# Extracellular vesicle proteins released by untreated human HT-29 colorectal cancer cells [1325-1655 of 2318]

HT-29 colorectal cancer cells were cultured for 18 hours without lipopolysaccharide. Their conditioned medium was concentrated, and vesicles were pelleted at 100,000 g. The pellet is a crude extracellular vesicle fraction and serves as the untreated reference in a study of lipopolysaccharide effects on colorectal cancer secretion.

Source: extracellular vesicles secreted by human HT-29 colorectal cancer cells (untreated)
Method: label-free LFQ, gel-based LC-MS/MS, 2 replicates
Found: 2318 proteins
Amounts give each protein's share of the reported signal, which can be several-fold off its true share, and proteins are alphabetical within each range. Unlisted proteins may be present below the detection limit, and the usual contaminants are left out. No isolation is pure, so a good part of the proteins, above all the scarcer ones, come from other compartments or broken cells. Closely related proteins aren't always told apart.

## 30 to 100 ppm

| gene | name | known location |
| --- | --- | --- |
| ABI2 | Abl interactor 2 | cytoplasm and nucleus |
| AHSA1 | Activator of 90 kDa heat shock protein ATPase homolog 1 | cytoplasm and cytosol |
| AKR7A3 | Aldo-keto reductase family 7 member A3 | cytoplasm |
| ALDH16A1 | Aldehyde dehydrogenase family 16 member A1 |  |
| ANG | Angiogenin | secreted and nucleus |
| AP2A2 | AP-2 complex subunit alpha-2 | cell membrane and membrane |
| ARHGDIB | Rho GDP-dissociation inhibitor 2 | cytoplasm and cytosol |
| ARHGEF1 | Rho guanine nucleotide exchange factor 1 | cytoplasm and membrane |
| ARHGEF16 | Rho guanine nucleotide exchange factor 16 | cytoplasm |
| ARL15 | ADP-ribosylation factor-like protein 15 |  |
| ARL8B | ADP-ribosylation factor-like protein 8B | late endosome membrane and lysosome |
| ARPC5L | Actin-related protein 2/3 complex subunit 5-like protein | cytoplasm and cytoskeleton |
| ASAH1 | Acid ceramidase | lysosome and secreted |
| ATP2A2/ATP2A3 | Sarcoplasmic/endoplasmic reticulum calcium ATPase 2 | endoplasmic reticulum and sarcoplasmic reticulum membrane |
| ATP6AP1 | V-type proton ATPase subunit S1 | endoplasmic reticulum and cytoplasmic vesicle |
| ATP6V0D1 | V-type proton ATPase subunit d 1 | membrane and lysosome |
| BAX | Apoptosis regulator BAX | mitochondrion and cytoplasm |
| CBR3 | Carbonyl reductase [NADPH] 3 | cytoplasm |
| CDH13 | Cadherin-13 | cell membrane and cytoplasm |
| CHID1 | Chitinase domain-containing protein 1 | secreted and lysosome |
| CLDND1 | Claudin domain-containing protein 1 | cell junction and tight junction |
| CLIC5/CLIC6 | Chloride intracellular channel protein 5 | cytoplasm and cytoskeleton |
| CMAS | N-acylneuraminate cytidylyltransferase | nucleus |
| CNN2 | Calponin-2 |  |
| CNPY2 | Protein canopy homolog 2 | endoplasmic reticulum |
| COASY | Bifunctional coenzyme A synthase | cytoplasm and mitochondrion |
| COPE | Coatomer subunit epsilon | cytoplasm and Golgi |
| COPS2 | COP9 signalosome complex subunit 2 | cytoplasm and nucleus |
| COPS3 | COP9 signalosome complex subunit 3 | cytoplasm and nucleus |
| COPS5 | COP9 signalosome complex subunit 5 | cytoplasm and cytosol |
| CORO2A | Coronin-2A |  |
| CPD | Carboxypeptidase D | cell membrane |
| CRK | Adapter molecule crk | cytoplasm and cell membrane |
| CTDSP1 | Carboxy-terminal domain RNA polymerase II polypeptide A small phosphatase 1 | nucleus |
| CYB5A | Cytochrome b5 | endoplasmic reticulum and microsome membrane |
| DBNL | Drebrin-like protein | cytoplasm and cytoskeleton |
| DCBLD2 | Discoidin, CUB and LCCL domain-containing protein 2 | membrane |
| DCTN1 | Dynactin subunit 1 | cytoplasm and cytoskeleton |
| DDX42 | ATP-dependent RNA helicase DDX42 | cytoplasm and nucleus |
| DEK | Protein DEK | nucleus |
| DPP9 | Dipeptidyl peptidase 9 | cytoplasm and cytosol |
| DUSP3 | Dual specificity protein phosphatase 3 | nucleus and cytoplasm |
| DUT | Deoxyuridine 5'-triphosphate nucleotidohydrolase, mitochondrial | nucleus and mitochondrion |
| DYNC1I2 | Cytoplasmic dynein 1 intermediate chain 2 | cytoplasm and cytoskeleton |
| DYNC1LI1 | Cytoplasmic dynein 1 light intermediate chain 1 | cytoplasm and chromosome |
| ECE1 | Endothelin-converting enzyme 1 | cell membrane |
| EFNA1 | Ephrin-A1 | cell membrane and secreted |
| EIF4B | Eukaryotic translation initiation factor 4B |  |
| EIF5 | Eukaryotic translation initiation factor 5 | cytoplasm |
| EPB41L5 | Band 4.1-like protein 5 | cytoplasm and cell junction |
| EPHB3/EPHA6 | Ephrin type-B receptor 3 | cell membrane and cell projection |
| EPHX1 | Epoxide hydrolase 1 | microsome membrane and endoplasmic reticulum |
| ERGIC1 | Endoplasmic reticulum-Golgi intermediate compartment protein 1 | endoplasmic reticulum and Golgi |
| ERO1A | ERO1-like protein alpha | endoplasmic reticulum and Golgi |
| ESYT1 | Extended synaptotagmin-1 | endoplasmic reticulum and cell membrane |
| ETFB | Electron transfer flavoprotein subunit beta | mitochondrion |
| EXOSC4 | Exosome complex component RRP41 | cytoplasm and nucleus |
| EXT1/EXTL1 | Exostosin-1 | Golgi and endoplasmic reticulum |
| FARSA | Phenylalanine--tRNA ligase alpha subunit | cytoplasm |
| FXR1 | RNA-binding protein FXR1 | cytoplasm and cytoplasmic ribonucleoprotein granule |
| GALM | Galactose mutarotase | cytoplasm |
| GEMIN5 | Gem-associated protein 5 | nucleus and nucleoplasm |
| GLUL | Glutamine synthetase | cytoplasm and cytosol |
| GM2A | Ganglioside GM2 activator | lysosome |
| GMFB | Glia maturation factor beta |  |
| GOT2 | Aspartate aminotransferase, mitochondrial | mitochondrion and cell membrane |
| GPC1 | Glypican-1 | cell membrane and endosome |
| GUSB | Beta-glucuronidase | lysosome |
| HDLBP | Vigilin | cytoplasm and nucleus |
| HEBP1 | Heme-binding protein 1 | cytoplasm |
| HGS | Hepatocyte growth factor-regulated tyrosine kinase substrate | cytoplasm and early endosome membrane |
| HMBS | Porphobilinogen deaminase | cytoplasm and cytosol |
| HSD17B4 | Peroxisomal multifunctional enzyme type 2 | peroxisome |
| HTATIP2 | Protein HTATIP2 | cytoplasm |
| IFIT1 | Antiviral innate immune response effector IFIT1 | cytoplasm |
| IPO9 | Importin-9 | cytoplasm and nucleus |
| ITCH | E3 ubiquitin-protein ligase Itchy homolog | cell membrane and cytoplasm |
| JAK1 | Tyrosine-protein kinase JAK1 | endomembrane system |
| KCNJ5/KCNJ6 | G protein-activated inward rectifier potassium channel 4 | membrane |
| KTN1 | Kinectin | endoplasmic reticulum |
| L1CAM | Neural cell adhesion molecule L1 | cell membrane and cell projection |
| LAMA3 | Laminin subunit alpha-3 | secreted and extracellular space |
| LAMC2 | Laminin subunit gamma-2 | secreted and extracellular space |
| LAMTOR2 | Ragulator complex protein LAMTOR2 | late endosome membrane and lysosome |
| LMNB2 | Lamin-B2 | nucleus |
| LOXL4 | Lysyl oxidase homolog 4 | secreted and extracellular space |
| LRBA | Lipopolysaccharide-responsive and beige-like anchor protein | cell membrane and endoplasmic reticulum |
| LUC7L2 | Putative RNA-binding protein Luc7-like 2 | nucleus and nucleoplasm |
| LYN | Tyrosine-protein kinase Lyn | cell membrane and nucleus |
| MAD2L1 | Mitotic spindle assembly checkpoint protein MAD2A | nucleus and chromosome |
| MAGOHB | Protein mago nashi homolog 2 | nucleus |
| MAT2B | Methionine adenosyltransferase 2 subunit beta |  |
| MCTS1 | Malignant T-cell-amplified sequence 1 | cytoplasm |
| METAP2 | Methionine aminopeptidase 2 | cytoplasm |
| MIX23 | Protein MIX23 |  |
| MSH2 | DNA mismatch repair protein Msh2 | nucleus and chromosome |
| MYG1 | MYG1 exonuclease | nucleus and nucleoplasm |
| NASP | Nuclear autoantigenic sperm protein | cytoplasm and nucleus |
| NLN | Neurolysin, mitochondrial | mitochondrion and cytoplasm |
| NTSR1 | Neurotensin receptor type 1 | cell membrane and membrane raft |
| NUDT4 | Diphosphoinositol polyphosphate phosphohydrolase 2 | cytoplasm |
| NUTF2 | Nuclear transport factor 2 | cytoplasm and cytosol |
| OASL | 2'-5'-oligoadenylate synthase-like protein | nucleus and nucleolus |
| OCLN | Occludin | cell membrane and cell junction |
| OSTF1 | Osteoclast-stimulating factor 1 | cytoplasm |
| PABPC4/PABPC4L | Polyadenylate-binding protein 4 | cytoplasm |
| PDCD5 | Programmed cell death protein 5 |  |
| PDLIM1 | PDZ and LIM domain protein 1 | cytoplasm and cytoskeleton |
| PFKL | ATP-dependent 6-phosphofructokinase, liver type | cytoplasm |
| PGAM5 | Serine/threonine-protein phosphatase PGAM5, mitochondrial | mitochondrion |
| PHB2 | Prohibitin-2 | mitochondrion and cytoplasm |
| PHF5A | PHD finger-like domain-containing protein 5A | nucleus |
| PHLDA3 | Pleckstrin homology-like domain family A member 3 | cytoplasm and membrane |
| PLTP | Phospholipid transfer protein | secreted and nucleus |
| PLXNA2/PLXNA4 | Plexin-A2 | cell membrane |
| POLR2E | DNA-directed RNA polymerases I, II, and III subunit RPABC1 | nucleus and nucleolus |
| PPIH | Peptidyl-prolyl cis-trans isomerase H | nucleus and cytoplasm |
| PPIL1 | Peptidyl-prolyl cis-trans isomerase-like 1 | nucleus |
| PPME1 | Protein phosphatase methylesterase 1 |  |
| PPP2R2A/PPP2R2C/PPP2R2B | Serine/threonine-protein phosphatase 2A 55 kDa regulatory subunit B alpha isoform |  |
| PRDX3 | Thioredoxin-dependent peroxide reductase, mitochondrial | mitochondrion and cytoplasm |
| PRDX4 | Peroxiredoxin-4 | cytoplasm and endoplasmic reticulum |
| PSMB7 | Proteasome subunit beta type-7 | cytoplasm and nucleus |
| PSMD4 | 26S proteasome non-ATPase regulatory subunit 4 |  |
| PTGR1 | Prostaglandin reductase 1 | cytoplasm |
| PTPN11 | Tyrosine-protein phosphatase non-receptor type 11 | cytoplasm and nucleus |
| PTPRA | Receptor-type tyrosine-protein phosphatase alpha | cell membrane and cell junction |
| PURB/PURG | Transcriptional regulator protein Pur-beta | nucleus |
| PUS7 | Pseudouridylate synthase 7 homolog | nucleus |
| QNG1 | Queuosine 5'-phosphate N-glycosylase/hydrolase |  |
| RAB5A | Ras-related protein Rab-5A | cell membrane and early endosome membrane |
| RAB8B | Ras-related protein Rab-8B | cell membrane and cytoplasmic vesicle |
| RAD23B | UV excision repair protein RAD23 homolog B | nucleus and cytoplasm |
| RAE1 | mRNA export factor RAE1 | cytoplasm and nucleus |
| RBM3 | RNA-binding protein 3 | nucleus and cytoplasm |
| RBM8A | RNA-binding protein 8A | nucleus and cytoplasm |
| RBMX | RNA-binding motif protein, X chromosome | nucleus |
| RBX1 | E3 ubiquitin-protein ligase RBX1 | cytoplasm and nucleus |
| RECQL | ATP-dependent DNA helicase Q1 | nucleus |
| REXO2 | Oligoribonuclease, mitochondrial | mitochondrion and cytoplasm |
| RNASE4 | Ribonuclease 4 | secreted |
| RO60 | RNA-binding protein RO60 | cytoplasm |
| RSL1D1 | Ribosomal L1 domain-containing protein 1 | nucleus and nucleolus |
| SAR1A | Small COPII coat GTPase SAR1A | endoplasmic reticulum and Golgi |
| SCRN1 | Secernin-1 | cytoplasm |
| SEC13 | Protein SEC13 homolog | cytoplasmic vesicle and copii-coated vesicle membrane |
| SEC31A | Protein transport protein Sec31A | cytoplasm and cytoplasmic vesicle |
| SELENBP1 | Methanethiol oxidase | nucleus and cytoplasm |
| SEPTIN8 | Septin-8 | cytoplasm and cytoskeleton |
| SERPINA4 | Kallistatin | secreted |
| SF1 | Splicing factor 1 | nucleus |
| SH3BP4 | SH3 domain-binding protein 4 | membrane and clathrin-coated pit |
| SIAE | Sialate O-acetylesterase | lysosome and cytoplasm |
| SIGIRR | Single Ig IL-1-related receptor | membrane |
| SLC38A2 | Sodium-coupled neutral amino acid symporter 2 | cell membrane |
| SLC38A5 | Sodium-coupled neutral amino acid transporter 5 | cell membrane |
| SLC39A14 | Metal cation symporter ZIP14 | cell membrane and apical cell membrane |
| SLC7A6 | Y+L amino acid transporter 2 | cell membrane |
| SMC4 | Structural maintenance of chromosomes protein 4 | nucleus and cytoplasm |
| SORL1 | Sortilin-related receptor | Golgi and endosome membrane |
| SORT1 | Sortilin | Golgi and endosome membrane |
| SRGAP2/SRGAP2C | SLIT-ROBO Rho GTPase-activating protein 2 | cell membrane and cell projection |
| SRP72 | Signal recognition particle subunit SRP72 | cytoplasm and endoplasmic reticulum |
| SRP9 | Signal recognition particle 9 kDa protein | cytoplasm |
| SRPRB | Signal recognition particle receptor subunit beta | endoplasmic reticulum |
| SRSF9 | Serine/arginine-rich splicing factor 9 | nucleus |
| STK26 | Serine/threonine-protein kinase 26 | cytoplasm and Golgi |
| STUB1 | E3 ubiquitin-protein ligase CHIP | cytoplasm and nucleus |
| STXBP1 | Syntaxin-binding protein 1 | cytoplasm and cytosol |
| SULF2 | Extracellular sulfatase Sulf-2 | endoplasmic reticulum and Golgi |
| SWAP70 | Switch-associated protein 70 | cytoplasm and cell membrane |
| TGOLN2 | Trans-Golgi network integral membrane protein 2 | cell membrane and Golgi |
| TIAL1 | Nucleolysin TIAR | nucleus and cytoplasm |
| TIGAR | Fructose-2,6-bisphosphatase TIGAR | cytoplasm and nucleus |
| TM9SF1 | Transmembrane 9 superfamily member 1 | lysosome and cytoplasmic vesicle |
| TM9SF2 | Transmembrane 9 superfamily member 2 | endosome membrane and Golgi |
| TM9SF3 | Transmembrane 9 superfamily member 3 | membrane |
| TMED4 | Transmembrane emp24 domain-containing protein 4 | endoplasmic reticulum |
| TMED7/TICAM2 | Transmembrane emp24 domain-containing protein 7 | endoplasmic reticulum and Golgi |
| TOM1L1 | TOM1-like protein 1 | Golgi and endosome membrane |
| TP53RK | EKC/KEOPS complex subunit TP53RK | cytoplasm and nucleus |
| TPD52 | Tumor protein D52 |  |
| TPR | Nucleoprotein TPR | nucleus and nuclear pore complex |
| TRAP1 | Heat shock protein 75 kDa, mitochondrial | mitochondrion |
| TRAPPC3 | Trafficking protein particle complex subunit 3 | Golgi and endoplasmic reticulum |
| TSKU | Tsukushi | secreted |
| TSPAN13/TSPAN31 | Tetraspanin-13 | membrane |
| TUBB2B | Tubulin beta-2B chain | cytoplasm and cytoskeleton |
| TUBB3 | Tubulin beta-3 chain | cytoplasm and cytoskeleton |
| U2AF1/U2AF1L4 | Splicing factor U2AF 35 kDa subunit | nucleus |
| U2AF2 | Splicing factor U2AF 65 kDa subunit | nucleus |
| UBA6 | Ubiquitin-like modifier-activating enzyme 6 |  |
| UBE2V2 | Ubiquitin-conjugating enzyme E2 variant 2 |  |
| VAMP5 | Vesicle-associated membrane protein 5 | cell membrane and endomembrane system |
| VAMP7 | Vesicle-associated membrane protein 7 | cytoplasmic vesicle and secretory vesicle membrane |
| VDAC2 | Non-selective voltage-gated ion channel VDAC2 | mitochondrion and membrane |
| VPS25 | Vacuolar protein-sorting-associated protein 25 | cytoplasm and endosome membrane |
| WASHC5 | WASH complex subunit 5 | cytoplasm and cytosol |

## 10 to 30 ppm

| gene | description | known location |
| --- | --- | --- |
| AACS | Acetoacetyl-CoA synthetase | cytoplasm and cytosol |
| ABCF1 | ATP-binding cassette sub-family F member 1 | cytoplasm and nucleus |
| ABR | Active breakpoint cluster region-related protein | cell projection and dendritic spine |
| ACSL5/ACSL6 | Long-chain-fatty-acid--CoA ligase 5 | mitochondrion and endoplasmic reticulum |
| ADAM15 | Disintegrin and metalloproteinase domain-containing protein 15 | endomembrane system and cell junction |
| AGL | Glycogen debranching enzyme | cytoplasm |
| AIDA | Axin interactor, dorsalization-associated protein |  |
| ALDH7A1 | Alpha-aminoadipic semialdehyde dehydrogenase | cytoplasm and cytosol |
| APMAP | Adipocyte plasma membrane-associated protein | membrane |
| ATP5F1A | ATP synthase F(1) complex subunit alpha, mitochondrial | mitochondrion and cell membrane |
| ATP6V0A1 | V-type proton ATPase 116 kDa subunit a 1 | cytoplasmic vesicle and clathrin-coated vesicle membrane |
| ATXN10 | Ataxin-10 | cytoplasm and perinuclear region |
| BDH2 | Dehydrogenase/reductase SDR family member 6 | cytoplasm |
| BZW1 | eIF5-mimic protein 2 |  |
| CCL15/CCL3/CCL23 | C-C motif chemokine 15 | secreted |
| CCS | Copper chaperone for superoxide dismutase | cytoplasm |
| CD2AP | CD2-associated protein | cytoplasm and cytoskeleton |
| CDC37 | Hsp90 co-chaperone Cdc37 | cytoplasm |
| CDK5 | Cyclin-dependent kinase 5 | cytoplasm and nucleus |
| CFL2 | Cofilin-2 | nucleus and cytoplasm |
| CHST14 | Carbohydrate sulfotransferase 14 | Golgi |
| CLNS1A | Methylosome subunit pICln | cytoplasm and cytosol |
| CNNM3 | Metal transporter CNNM3 | cell membrane |
| COL6A1 | Collagen alpha-1(VI) chain | secreted and extracellular space |
| CPSF6 | Cleavage and polyadenylation specificity factor subunit 6 | nucleus and nucleoplasm |
| CPVL | Probable serine carboxypeptidase CPVL |  |
| CYB5B | Cytochrome b5 type B | mitochondrion |
| DAZAP1 | DAZ-associated protein 1 | cytoplasm and nucleus |
| DCTD | Deoxycytidylate deaminase |  |
| DCXR | L-xylulose reductase | membrane |
| DDX23 | Probable ATP-dependent RNA helicase DDX23 | nucleus and chromosome |
| DNAJC8 | DnaJ homolog subfamily C member 8 | nucleus |
| EFR3A/EFR3B | Protein EFR3 homolog A | cell membrane and cytoplasm |
| EIF2B1 | Translation initiation factor eIF2B subunit alpha | cytoplasm and cytosol |
| EMG1 | Ribosomal RNA small subunit methyltransferase NEP1 | nucleus and nucleolus |
| ESYT2 | Extended synaptotagmin-2 | cell membrane and endoplasmic reticulum |
| FAM234A | Protein FAM234A | membrane |
| FAM91A1/LINC00869 | Protein FAM91A1 | Golgi and cytoplasmic vesicle |
| FCGBP | IgGFc-binding protein | secreted |
| GALNS | N-acetylgalactosamine-6-sulfatase | lysosome |
| GCLM | Glutamate--cysteine ligase regulatory subunit |  |
| GLRX | Glutaredoxin-1 | cytoplasm |
| GOLGA7B | Golgin subfamily A member 7B | cell membrane and Golgi |
| GPRC5C | G-protein coupled receptor family C group 5 member C | cell membrane and cytoplasmic vesicle membrane |
| GRK6/GRK4 | G protein-coupled receptor kinase 6 | membrane |
| GRTP1 | Growth hormone-regulated TBC protein 1 |  |
| H1-3 | Histone H1.3 | nucleus and chromosome |
| HAGH | Hydroxyacylglutathione hydrolase, mitochondrial | mitochondrion and cytoplasm |
| HAT1 | Histone acetyltransferase type B catalytic subunit | nucleus and mitochondrion |
| HCFC1/HCFC2 | Host cell factor 1 | cytoplasm and nucleus |
| HDGF | Hepatoma-derived growth factor | nucleus and cytoplasm |
| HLA-C | HLA class I histocompatibility antigen, C alpha chain | cell membrane and endoplasmic reticulum |
| HSPBP1 | Hsp70-binding protein 1 |  |
| IFIT2 | Interferon-induced protein with tetratricopeptide repeats 2 | cytoplasm and endoplasmic reticulum |
| IFIT3 | Interferon-induced protein with tetratricopeptide repeats 3 | cytoplasm and mitochondrion |
| IPO4 | Importin-4 | cytoplasm and nucleus |
| KLC4/KLC3 | Kinesin light chain 4 | cytoplasm and cytoskeleton |
| KLK11 | Kallikrein-11 | secreted and Golgi |
| LAMTOR1 | Ragulator complex protein LAMTOR1 | lysosome and late endosome membrane |
| LGALS8 | Galectin-8 | cytoplasmic vesicle and cytoplasm |
| LIPA | Lysosomal acid lipase/cholesteryl ester hydrolase | lysosome |
| LMO7 | LIM domain only protein 7 |  |
| LRRC8D | Volume-regulated anion channel subunit LRRC8D | cell membrane and endoplasmic reticulum |
| LY75 | Lymphocyte antigen 75 | membrane |
| MEMO1 | Protein MEMO1 |  |
| METAP1 | Methionine aminopeptidase 1 | cytoplasm |
| MFAP3/MFAP3L | Microfibril-associated glycoprotein 3 | cell membrane |
| MOV10 | Helicase MOV-10 | cytoplasm and p-body |
| MST1R | Macrophage-stimulating protein receptor | membrane |
| MYH10 | Myosin-10 | cell projection and lamellipodium |
| NADSYN1 | Glutamine-dependent NAD(+) synthetase |  |
| NHP2 | H/ACA ribonucleoprotein complex subunit 2 | nucleus and nucleolus |
| NLE1 | Notchless protein homolog 1 | nucleus and nucleolus |
| NOP2 | 28S rRNA (cytosine(4447)-C(5))-methyltransferase | nucleus and nucleolus |
| NOTCH2/NOTCH2NLA | Neurogenic locus notch homolog protein 2 | cell membrane and nucleus |
| NPLOC4 | Nuclear protein localization protein 4 homolog | cytoplasm and cytosol |
| NSUN2 | RNA cytosine C(5)-methyltransferase NSUN2 | nucleus and nucleolus |
| NUDCD1 | NudC domain-containing protein 1 | cytoplasm and nucleus |
| P4HA1 | Prolyl 4-hydroxylase subunit alpha-1 | endoplasmic reticulum |
| PCNP | PEST proteolytic signal-containing nuclear protein | nucleus |
| PI4KA/PI4KAP2/PI4KAP1 | Phosphatidylinositol 4-kinase alpha | cytoplasm and cell membrane |
| PICALM/SNAP91 | Phosphatidylinositol-binding clathrin assembly protein | cell membrane and membrane |
| PKP4/CTNND2 | Plakophilin-4 | cell junction and desmosome |
| POLR2H | DNA-directed RNA polymerases I, II, and III subunit RPABC3 | nucleus and nucleolus |
| PPCS | Phosphopantothenate--cysteine ligase |  |
| PPIC | Peptidyl-prolyl cis-trans isomerase C | cytoplasm |
| PPL | Periplakin | cell junction and desmosome |
| PRNP | Major prion protein | cell membrane and Golgi |
| PRPF6 | Pre-mRNA-processing factor 6 | nucleus and nucleoplasm |
| PSMB8 | Proteasome subunit beta type-8 | cytoplasm and nucleus |
| PYCR3 | Pyrroline-5-carboxylate reductase 3 | cytoplasm |
| RAB20 | Ras-related protein Rab-20 | Golgi and cytoplasmic vesicle |
| RAB25 | Ras-related protein Rab-25 | cell membrane and cytoplasmic vesicle |
| REEP5 | Receptor expression-enhancing protein 5 | endoplasmic reticulum and sarcoplasmic reticulum membrane |
| RPF2 | Ribosome production factor 2 homolog | nucleus and nucleolus |
| RPS10/RPS10P5 | Small ribosomal subunit protein eS10 | cytoplasm and nucleus |
| RTN4R | Reticulon-4 receptor | cell membrane and membrane raft |
| S100A13 | Protein S100-A13 | cytoplasm and secreted |
| S100A14 | Protein S100-A14 | cytoplasm |
| SDHA | Succinate dehydrogenase [ubiquinone] flavoprotein subunit, mitochondrial | mitochondrion |
| SEMA4G | Semaphorin-4G | cell membrane |
| SH3BGRL | Adapter SH3BGRL | cytoplasm and cytosol |
| SHH | Sonic hedgehog protein | endoplasmic reticulum and Golgi |
| SLC19A1 | Reduced folate transporter | cell membrane and apical cell membrane |
| SLC38A1 | Sodium-coupled neutral amino acid symporter 1 | cell membrane |
| SLC4A2 | Anion exchange protein 2 | apical cell membrane and basolateral cell membrane |
| SMC2 | Structural maintenance of chromosomes protein 2 | nucleus and cytoplasm |
| SMU1 | WD40 repeat-containing protein SMU1 | cytoplasm and nucleus |
| SNF8 | Vacuolar-sorting protein SNF8 | cytoplasm and endosome membrane |
| SPTBN2 | Spectrin beta chain, non-erythrocytic 2 | cytoplasm and cytoskeleton |
| SPTLC1 | Serine palmitoyltransferase 1 | endoplasmic reticulum |
| STAG2 | Cohesin subunit SA-2 | nucleus and chromosome |
| STK4 | Serine/threonine-protein kinase 4 | cytoplasm and nucleus |
| SYNE1 | Nesprin-1 | nucleus and cytoplasm |
| TAOK1 | Serine/threonine-protein kinase TAO1 | cytoplasm |
| TESC | Calcineurin B homologous protein 3 | nucleus and cytoplasm |
| TMBIM1 | Protein lifeguard 3 | membrane and lysosome |
| TMC7 | Transmembrane channel-like protein 7 | membrane |
| TNFRSF11B | Tumor necrosis factor receptor superfamily member 11B | secreted |
| TOP2A | DNA topoisomerase 2-alpha | cytoplasm and nucleus |
| TRMT112 | Multifunctional methyltransferase subunit TRM112-like protein | nucleus and nucleoplasm |
| TRMT61A | tRNA (adenine(58)-N(1))-methyltransferase catalytic subunit TRMT61A | nucleus |
| TTC9C | Tetratricopeptide repeat protein 9C |  |
| TUBG1/TUBG2 | Tubulin gamma-1 chain | cytoplasm and cytoskeleton |
| TXNL1 | Thioredoxin-like protein 1 | cytoplasm and nucleus |
| UBE2S | Ubiquitin-conjugating enzyme E2 S |  |
| UBL4A | Ubiquitin-like protein 4A | cytoplasm and cytosol |
| UBTD1 | Ubiquitin domain-containing protein 1 |  |
| ULK3 | Serine/threonine-protein kinase ULK3 | cytoplasm |
| VSNL1 | Visinin-like protein 1 |  |
| WASHC4 | WASH complex subunit 4 | early endosome |
| WDR48 | WD repeat-containing protein 48 | nucleus and cytoplasm |
| WDR82 | WD repeat-containing protein 82 | nucleus and chromosome |